## Polar metabolites in human mesothelioma cell lines (HILIC positive-mode LC-MS)

Human mesothelioma cell lines from a large cancer cell line collection were grown untreated in DMEM or RPMI 1640 with fetal bovine serum. Water-soluble metabolites were extracted in cold 80% methanol after a saline wash. They were measured by targeted hydrophilic-interaction LC with positive-mode triple-quadrupole mass spectrometry. Each sample is a different cell line.

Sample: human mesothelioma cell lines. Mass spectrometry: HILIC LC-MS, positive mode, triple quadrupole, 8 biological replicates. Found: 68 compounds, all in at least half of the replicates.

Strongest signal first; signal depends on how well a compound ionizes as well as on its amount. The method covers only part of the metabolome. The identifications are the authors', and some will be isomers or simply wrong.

molecule	seen in
Isoleucine	8/8
Leucine	8/8
Proline	8/8
Phenylalanine	8/8
CAR 2:0	8/8
1-Methylnicotinamide	8/8
Choline	8/8
Creatine	8/8
Glutamine	8/8
Betaine	8/8
Glutamic acid	8/8
Arginine	8/8
Thiamine	8/8
Lysine	8/8
Histidine	8/8
Valine	8/8
Carnitine	8/8
Pyroglutamic acid	8/8
Putrescine	8/8
Gamma-butyrobetaine	8/8
Creatinine	8/8
Ornithine	8/8
Glycerophosphocholine	8/8
Tryptophan	8/8
Threonine	8/8
Taurine	8/8
Hydroxyproline	8/8
Methionine	8/8
Aspartic acid	8/8
Nicotinamide	8/8
Alanine	8/8
Asparagine	8/8
Serine	8/8
Tyrosine	8/8
Symmetric dimethylarginine or Asymmetric dimethylarginine	8/8
Acetylcholine	5/8
CAR 3:0	4/8
Butyrylcarnitine or Isobutyrylcarnitine	4/8
Allantoin	8/8
Valerylcarnitine or Isovalerylcarnitine or 2-Methylbutyroylcarnitine	4/8
Carnosine	8/8
2'-Deoxycytidine	8/8
GABA	8/8
Adenosine	8/8
N-Carbamoyl-beta-alanine	8/8
Dimethylglycine	4/8
Citrulline	8/8
Methionine sulfoxide	8/8
Glycine	8/8
CAR 18:1	4/8
Thymidine	8/8
Xanthosine	7/8
CAR 3:0;DC	4/8
NMMA	5/8
CAR 16:0	4/8
Kynurenic acid	7/8
2'-Deoxyadenosine	8/8
Homocysteine	7/8
CAR 6:0	4/8
CAR 18:0	4/8
Anthranilic acid	8/8
CAR 14:0	4/8
Serotonin	6/8
Sarcosine	5/8
S-Adenosylhomocysteine	5/8
Acetylglycine	7/8
CAR 12:0	4/8
5-Hydroxyindoleacetic acid	6/8

1-Methylnicotinamide, the product of nicotinamide N-methyltransferase (NNMT), ranks sixth, near the essential amino acids at the top. Acetylcholine is also detected. Intensities reflect how well each compound ionizes, so poorly ionizing species such as glycine rank low, and the lines were grown in two different media.